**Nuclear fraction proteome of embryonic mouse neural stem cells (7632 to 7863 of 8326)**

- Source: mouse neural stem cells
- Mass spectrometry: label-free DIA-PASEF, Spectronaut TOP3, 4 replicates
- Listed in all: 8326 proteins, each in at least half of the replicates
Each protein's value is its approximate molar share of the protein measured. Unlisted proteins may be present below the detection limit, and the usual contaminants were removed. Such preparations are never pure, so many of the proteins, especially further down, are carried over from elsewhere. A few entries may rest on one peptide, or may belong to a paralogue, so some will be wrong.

gene_name	accession	protein_name	share (ppm)	seen_in
Akr1b7	P21300	Aldo-keto reductase family 1 member B7	4.5	2/4
Rchy1	Q9CR50	RING finger and CHY zinc finger domain-containing protein 1	4.5	2/4
Ammecr1	Q9JHT5	Nuclear protein AMMECR1	4.5	3/4
Fbxl15	Q91W61	F-box/LRR-repeat protein 15	4.5	3/4
Tmem18	Q3TUD9	Transmembrane protein 18	4.5	2/4
Q9D7E4	Q9D7E4	UPF0449 protein C19orf25 homolog	4.5	3/4
Sema3a	O08665	Semaphorin-3A	4.5	4/4
Birc2	Q62210	Baculoviral IAP repeat-containing protein 2	4.5	2/4
Ptgr2	Q8VDQ1	Prostaglandin reductase 2	4.5	3/4
Aig1	Q9D8B1	Androgen-induced gene 1 protein	4.4	2/4
Ciao3	Q7TMW6	Cytosolic iron-sulfur assembly component 3	4.4	4/4
Prmt8	Q6PAK3	Protein arginine N-methyltransferase 8	4.4	4/4
Rassf7	Q9DD19	Ras association domain-containing protein 7	4.4	4/4
Nek1	P51954	Serine/threonine-protein kinase Nek1	4.4	4/4
Ppcs	Q8VDG5	Phosphopantothenate--cysteine ligase	4.4	3/4
Pdlim1	O70400	PDZ and LIM domain protein 1	4.4	2/4
Tnfaip1	O70479	BTB/POZ domain-containing adapter for CUL3-mediated RhoA degradation protein 2	4.4	3/4
Nipa1	Q8BHK1	Magnesium transporter NIPA1	4.4	2/4
Tmem147	Q9CQG6	BOS complex subunit TMEM147	4.4	2/4
Bbs5	Q9CZQ9	BBSome complex member BBS5	4.4	4/4
Ulk1	O70405	Serine/threonine-protein kinase ULK1	4.4	4/4
Fstl5	Q8BFR2	Follistatin-related protein 5	4.4	3/4
Cacng4	Q9JJV4	Voltage-dependent calcium channel gamma-4 subunit	4.4	3/4
Znf775	Q8BI73	Zinc finger protein 775	4.4	4/4
Them4	Q3UUI3	Acyl-coenzyme A thioesterase THEM4	4.4	3/4
S100a10	P08207	Protein S100-A10	4.4	2/4
Plcd1	Q8R3B1	1-phosphatidylinositol 4,5-bisphosphate phosphodiesterase delta-1	4.4	3/4
Zfpm2	Q8CCH7	Zinc finger protein ZFPM2	4.4	4/4
Pik3r1	P26450	Phosphatidylinositol 3-kinase regulatory subunit alpha	4.4	3/4
Chn1	Q91V57	N-chimaerin	4.4	4/4
Npr3	P70180	Atrial natriuretic peptide receptor 3	4.4	3/4
Cdc25c	P48967	M-phase inducer phosphatase 3	4.4	2/4
Mapk1ip1l	Q8BH93	MAPK-interacting and spindle-stabilizing protein-like	4.3	3/4
Zrsr2-ps1	Q64707	U2 small nuclear ribonucleoprotein auxiliary factor 35 kDa subunit-related protein 2-like	4.3	3/4
Cr1l	Q64735	Complement component receptor 1-like protein	4.3	3/4
Stard5	Q9EPQ7	StAR-related lipid transfer protein 5	4.3	3/4
Enc1	O35709	Ectoderm-neural cortex protein 1	4.3	3/4
Ltbp4	Q8K4G1	Latent-transforming growth factor beta-binding protein 4	4.3	3/4
Fig4	Q91WF7	Polyphosphoinositide phosphatase	4.3	4/4
Cast	P51125	Calpastatin	4.3	4/4
Ccnd1	P25322	G1/S-specific cyclin-D1	4.3	3/4
Nub1	P54729	NEDD8 ultimate buster 1	4.3	4/4
Snapc3	Q9D2C9	snRNA-activating protein complex subunit 3	4.3	3/4
Prkab2	Q6PAM0	5'-AMP-activated protein kinase subunit beta-2	4.3	3/4
Itprid2	Q922B9	Protein ITPRID2	4.3	2/4
Crls1	Q80ZM8	Cardiolipin synthase (CMP-forming)	4.3	3/4
Mcur1	Q9CXD6	Mitochondrial calcium uniporter regulator 1	4.3	3/4
Ankrd52	Q8BTI7	Serine/threonine-protein phosphatase 6 regulatory ankyrin repeat subunit C	4.3	4/4
Eid2	Q6X7S9	EP300-interacting inhibitor of differentiation 2	4.3	2/4
Slc38a3	Q9DCP2	Sodium-coupled neutral amino acid transporter 3	4.2	2/4
Cfap298	Q8BL95	Cilia- and flagella-associated protein 298	4.2	3/4
Neu1	O35657	Sialidase-1	4.2	3/4
Gne	Q91WG8	Bifunctional UDP-N-acetylglucosamine 2-epimerase/N-acetylmannosamine kinase	4.2	3/4
Camta1	A2A891	Calmodulin-binding transcription activator 1	4.2	3/4
Patj	Q63ZW7	InaD-like protein	4.2	2/4
Hinfp	Q8K1K9	Histone H4 transcription factor	4.2	4/4
Selenoo	Q9DBC0	Protein adenylyltransferase SelO, mitochondrial	4.2	4/4
Ndrg2	Q9QYG0	Protein NDRG2	4.2	2/4
Srd5a3	Q9WUP4	Polyprenal reductase	4.2	2/4
Cry1	P97784	Cryptochrome-1	4.2	2/4
Pik3ca	P42337	Phosphatidylinositol 4,5-bisphosphate 3-kinase catalytic subunit alpha isoform	4.2	3/4
Rcsd1	Q3UZA1	CapZ-interacting protein	4.2	4/4
Hdac4	Q6NZM9	Histone deacetylase 4	4.2	3/4
Rnf149	Q3U2C5	E3 ubiquitin-protein ligase RNF149	4.2	3/4
Mplkip	Q9D011	M-phase-specific PLK1-interacting protein	4.2	3/4
Myl6b	Q8CI43	Myosin light chain 6B	4.1	4/4
Ppm1f	Q8CGA0	Protein phosphatase 1F	4.1	2/4
Ttc38	A3KMP2	Tetratricopeptide repeat protein 38	4.1	3/4
Szrd1	Q6NXN1	SUZ RNA-binding domain-containing	4.1	3/4
Kif13a	Q9EQW7	Kinesin-like protein KIF13A	4.1	4/4
Sncaip	Q99ME3	Synphilin-1	4.1	4/4
Cacng8	Q8VHW2	Voltage-dependent calcium channel gamma-8 subunit	4.1	2/4
Zng1	Q8VEH6	Zinc-regulated GTPase metalloprotein activator 1	4.1	3/4
Ncoa3	O09000	Nuclear receptor coactivator 3	4.1	4/4
St8sia1	Q64687	Alpha-N-acetylneuraminide alpha-2,8-sialyltransferase	4.1	3/4
Rgp1	Q8BHT7	RAB6A-GEF complex partner protein 2	4.1	3/4
Slc19a1	P41438	Reduced folate transporter	4.1	3/4
Ark2n	Q8BH50	Protein ARK2N	4.1	4/4
Surf2	P09926	Surfeit locus protein 2	4.1	3/4
Pign	Q9R1S3	GPI ethanolamine phosphate transferase 1	4.1	2/4
Psmg4	P0C7N9	Proteasome assembly chaperone 4	4.1	4/4
Fndc3b	Q6NWW9	Fibronectin type III domain-containing protein 3B	4.1	4/4
Cadps2	Q8BYR5	Calcium-dependent secretion activator 2	4.1	2/4
Casp8	O89110	Caspase-8	4.1	2/4
Zbtb6	Q8K088	Zinc finger and BTB domain-containing protein 6	4.1	3/4
Reck	Q9Z0J1	Reversion-inducing cysteine-rich protein with Kazal motifs	4.1	4/4
Peli2	Q8BST6	E3 ubiquitin-protein ligase pellino homolog 2	4.1	2/4
Cnksr2	Q80YA9	Connector enhancer of kinase suppressor of ras 2	4	4/4
S100a6	P14069	Protein S100-A6	4	2/4
Arrdc1	Q99KN1	Arrestin domain-containing protein 1	4	4/4
Apba2	P98084	Amyloid-beta A4 precursor protein-binding family A member 2	4	4/4
Map7	O88735	Ensconsin	4	3/4
Alox12	P39655	Polyunsaturated fatty acid lipoxygenase ALOX12	4	2/4
Pygm	Q9WUB3	Glycogen phosphorylase, muscle form	4	2/4
Bnip2	O54940	BCL2/adenovirus E1B 19 kDa protein-interacting protein 2	4	3/4
Sel1l3	Q80TS8	Protein sel-1 homolog 3	4	3/4
Gprasp2	Q8BUY8	G-protein coupled receptor-associated sorting protein 2	4	4/4
Nudt4	Q8R2U6	Diphosphoinositol polyphosphate phosphohydrolase 2	4	2/4
Marf1	Q8BJ34	Meiosis regulator and mRNA stability factor 1	4	4/4
Hikeshi	Q9DD02	Protein Hikeshi	4	3/4
Cavin3	Q91VJ2	Caveolae-associated protein 3	3.9	2/4
Alg13	Q9D8C3	UDP-N-acetylglucosamine transferase subunit ALG13	3.9	3/4
Ppm1e	Q80TL0	Protein phosphatase 1E	3.9	4/4
Ptpn6	P29351	Tyrosine-protein phosphatase non-receptor type 6	3.9	3/4
Cog6	Q8R3I3	Conserved oligomeric Golgi complex subunit 6	3.9	3/4
Pdxk	Q8K183	Pyridoxal kinase	3.9	4/4
Rbbp8	Q80YR6	DNA endonuclease RBBP8	3.9	4/4
Fkbp14	P59024	Peptidyl-prolyl cis-trans isomerase FKBP14	3.9	3/4
Tsc22d1	P62500	TSC22 domain family protein 1	3.9	3/4
Ppp1r15b	Q8BFW3	Protein phosphatase 1 regulatory subunit 15B	3.9	3/4
Tigd5	Q499M4	Tigger transposable element derived 5	3.9	3/4
Prx	O55103	Periaxin	3.9	2/4
Dock3	Q8CIQ7	Dedicator of cytokinesis protein 3	3.9	3/4
Wdfy2	Q8BUB4	WD repeat and FYVE domain-containing protein 2	3.9	4/4
Zcchc7	B1AX39	Zinc finger CCHC domain-containing protein 7	3.9	4/4
Ogfod1	Q3U0K8	Prolyl 3-hydroxylase OGFOD1	3.9	3/4
Mrc1	Q61830	Macrophage mannose receptor 1	3.9	3/4
Smyd2	Q8R5A0	N-lysine methyltransferase SMYD2	3.9	3/4
Ccne1	Q61457	G1/S-specific cyclin-E1	3.9	2/4
Hlcs	Q920N2	Biotin--protein ligase	3.9	2/4
Eri2	Q5BKS4	ERI1 exoribonuclease 2	3.9	2/4
Uck1	P52623	Uridine-cytidine kinase 1	3.9	4/4
Bmp1	P98063	Bone morphogenetic protein 1	3.9	3/4
Vsnl1	P62761	Visinin-like protein 1	3.9	2/4
Nenf	Q9CQ45	Neudesin	3.9	2/4
Bahcc1	Q3UHR0	BAH and coiled-coil domain-containing protein 1	3.8	3/4
Rab3c	P62823	Ras-related protein Rab-3C	3.8	2/4
Mipol1	Q9D9F8	Mirror-image polydactyly gene 1 protein homolog	3.8	3/4
Slc25a36	Q922G0	Solute carrier family 25 member 36	3.8	3/4
Stat5b	P42232	Signal transducer and activator of transcription 5B	3.8	4/4
Nckap5l	Q6GQX2	Nck-associated protein 5-like	3.8	4/4
Ctu1	Q99J10	Cytoplasmic tRNA 2-thiolation protein 1	3.8	3/4
Ttc19	Q8CC21	Tetratricopeptide repeat protein 19, mitochondrial	3.8	3/4
Itga9	B8JK39	Integrin alpha-9	3.8	3/4
Hic1	Q9R1Y5	Hypermethylated in cancer 1 protein	3.8	2/4
Mlx	O08609	Max-like protein X	3.8	4/4
Syn3	Q8JZP2	Synapsin-3	3.8	3/4
Pnpo	Q91XF0	Pyridoxine-5'-phosphate oxidase	3.8	2/4
Dyrk2	Q5U4C9	Dual specificity tyrosine-phosphorylation-regulated kinase 2	3.8	3/4
Sh2d3c	Q9QZS8	SH2 domain-containing protein 3C	3.8	3/4
Rad1	Q9QWZ1	Cell cycle checkpoint protein RAD1	3.8	3/4
Trpm7	Q923J1	Transient receptor potential cation channel subfamily M member 7	3.8	3/4
Mon1a	Q6PDG8	Vacuolar fusion protein MON1 homolog A	3.8	2/4
Fgf13	P70377	Fibroblast growth factor 13	3.8	3/4
Lmbrd2	Q8C561	G-protein coupled receptor-associated protein LMBRD2	3.8	3/4
Calb2	Q08331	Calretinin	3.8	2/4
Dcaf15	Q6PFH3	DDB1- and CUL4-associated factor 15	3.8	3/4
Stat5a	P42230	Signal transducer and activator of transcription 5A	3.7	4/4
Mpp3	O88910	MAGUK p55 subfamily member 3	3.7	3/4
Glis2	Q8VDL9	Zinc finger protein GLIS2	3.7	3/4
Mbnl2	Q8C181	Muscleblind-like protein 2	3.7	4/4
Gsx2	P31316	GS homeobox 2	3.7	3/4
Casp7	P97864	Caspase-7	3.7	4/4
Metap1d	Q9CPW9	Methionine aminopeptidase 1D, mitochondrial	3.7	2/4
Ctsc	P97821	Dipeptidyl peptidase 1	3.7	3/4
Tor3a	Q9ER38	Torsin-3A	3.7	2/4
Mapk10	Q61831	Mitogen-activated protein kinase 10	3.7	3/4
Q91WD4	Q91WD4	UPF0415 protein C7orf25 homolog	3.7	2/4
Atp13a3	Q5XF89	Polyamine-transporting ATPase 13A3	3.7	3/4
Med12l	Q8BQM9	Mediator of RNA polymerase II transcription subunit 12-like protein	3.7	4/4
Emilin1	Q99K41	EMILIN-1	3.7	4/4
Mtfmt	Q9D799	Methionyl-tRNA formyltransferase, mitochondrial	3.7	3/4
Snca	O55042	Alpha-synuclein	3.7	4/4
Amdhd2	Q8JZV7	N-acetylglucosamine-6-phosphate deacetylase	3.7	2/4
Mylk	Q6PDN3	Myosin light chain kinase, smooth muscle	3.7	4/4
Mfsd1	Q9DC37	Lysosomal dipeptide transporter MFSD1	3.7	4/4
Itga11	P61622	Integrin alpha-11	3.7	3/4
Gnpnat1	Q9JK38	Glucosamine 6-phosphate N-acetyltransferase	3.6	4/4
Cdc7	Q9Z0H0	Cell division cycle 7-related protein kinase	3.6	4/4
Znf692	Q3U381	Zinc finger protein 692	3.6	2/4
Calcoco1	Q8CGU1	Calcium-binding and coiled-coil domain-containing protein 1	3.6	4/4
Setdb2	Q8C267	Histone-lysine N-methyltransferase SETDB2	3.6	4/4
Dera	Q91YP3	Deoxyribose-phosphate aldolase	3.6	2/4
Slc4a8	Q8JZR6	Electroneutral sodium bicarbonate exchanger 1	3.6	3/4
Fam171b	Q14CH0	Protein FAM171B	3.6	3/4
Q9CRC3	Q9CRC3	UPF0235 protein C15orf40 homolog	3.6	2/4
Dis3l	Q8C0S1	DIS3-like exonuclease 1	3.6	3/4
Camkmt	Q3U2J5	Calmodulin-lysine N-methyltransferase	3.6	4/4
Col1a2	Q01149	Collagen alpha-2(I) chain	3.6	3/4
Ptp4a3	Q9D658	Protein tyrosine phosphatase type IVA 3	3.6	2/4
Necab2	Q91ZP9	N-terminal EF-hand calcium-binding protein 2	3.6	3/4
Edem2	Q8BJT9	ER degradation-enhancing alpha-mannosidase-like protein 2	3.6	2/4
Scube1	Q6NZL8	Signal peptide, CUB and EGF-like domain-containing protein 1	3.6	4/4
Pdss2	Q33DR3	All trans-polyprenyl-diphosphate synthase PDSS2	3.6	2/4
Tspan31	Q9CQ88	Tetraspanin-31	3.6	3/4
Pgap3	A2A559	GPI-specific phospholipase A2-like PGAP3	3.6	2/4
Arhgap31	A6X8Z5	Rho GTPase-activating protein 31	3.6	3/4
Znf511	Q6P0X2	Zinc finger protein 511	3.6	2/4
Edrf1	Q6GQV7	Erythroid differentiation-related factor 1	3.6	4/4
Atg14	Q8CDJ3	Beclin 1-associated autophagy-related key regulator	3.5	3/4
Hap1	O35668	Huntingtin-associated protein 1	3.5	3/4
Habp4	Q9JKS5	Intracellular hyaluronan-binding protein 4	3.5	3/4
Chkb	O55229	Choline/ethanolamine kinase	3.5	3/4
Ddhd2	Q80Y98	Triacylglycerol hydrolase DDHD2	3.5	2/4
Mul1	Q8VCM5	Mitochondrial ubiquitin ligase activator of NFKB 1	3.5	2/4
Ap3m2	Q8R2R9	AP-3 complex subunit mu-2	3.5	3/4
Ybx2	Q9Z2C8	Y-box-binding protein 2	3.5	3/4
Chn2	Q80XD1	Beta-chimaerin	3.5	2/4
Ankrd13b	Q5F259	Ankyrin repeat domain-containing protein 13B	3.5	2/4
Ypel5	P62700	Protein yippee-like 5	3.5	3/4
Dbf4	Q9QZ41	Protein DBF4 homolog A	3.4	3/4
Entpd5	Q9WUZ9	Ectonucleoside triphosphate diphosphohydrolase 5	3.4	3/4
Carhsp1	Q9CR86	Calcium-regulated heat stable protein 1	3.4	3/4
Kif18a	Q91WD7	Kinesin-like protein KIF18A	3.4	4/4
Slc4a4	O88343	Electrogenic sodium bicarbonate cotransporter 1	3.4	3/4
Bin2	D3Z6Q9	Bridging integrator 2	3.4	2/4
Ube2w	Q8VDW4	Ubiquitin-conjugating enzyme E2 W	3.4	3/4
Rem2	Q8VEL9	GTP-binding protein REM 2	3.4	2/4
Hdhd3	Q9CYW4	Haloacid dehalogenase-like hydrolase domain-containing protein 3	3.4	2/4
Dph1	Q5NCQ5	2-(3-amino-3-carboxypropyl)histidine synthase subunit 1	3.4	2/4
Lysmd1	Q9D0E3	LysM and putative peptidoglycan-binding domain-containing protein 1	3.4	2/4
Tanc2	A2A690	Protein TANC2	3.4	3/4
Zfhx4	Q9JJN2	Zinc finger homeobox protein 4	3.4	4/4
Arhgap27	A2AB59	Rho GTPase-activating protein 27	3.4	2/4
Dok1	P97465	Docking protein 1	3.4	2/4
Bub1	O08901	Mitotic checkpoint serine/threonine-protein kinase BUB1	3.4	4/4
Lpin2	Q99PI5	Phosphatidate phosphatase LPIN2	3.4	4/4
Tmod1	P49813	Tropomodulin-1	3.4	3/4
Tceal3	Q8R0A5	Transcription elongation factor A protein-like 3	3.4	3/4
Romo1	P60603	Reactive oxygen species modulator 1	3.4	3/4
Pts	Q9R1Z7	6-pyruvoyl tetrahydrobiopterin synthase	3.4	2/4
Nrarp	Q91ZA8	Notch-regulated ankyrin repeat-containing protein	3.4	4/4
Sik2	Q8CFH6	Serine/threonine-protein kinase SIK2	3.4	2/4
Map2k5	Q9WVS7	Dual specificity mitogen-activated protein kinase kinase 5	3.3	4/4
Nfkb2	Q9WTK5	Nuclear factor NF-kappa-B p100 subunit	3.3	4/4
Mark4	Q8CIP4	MAP/microtubule affinity-regulating kinase 4	3.3	2/4
Btg1	P62325	Protein BTG1	3.3	2/4
Peds1	Q99LQ7	Plasmanylethanolamine desaturase 1	3.3	2/4
Zmat1	Q3V0C1	Zinc finger matrin-type protein 1	3.3	4/4
Mastl	Q8C0P0	Serine/threonine-protein kinase greatwall	3.3	4/4
Adam15	O88839	Disintegrin and metalloproteinase domain-containing protein 15	3.3	2/4
Prkaa2	Q8BRK8	5'-AMP-activated protein kinase catalytic subunit alpha-2	3.3	2/4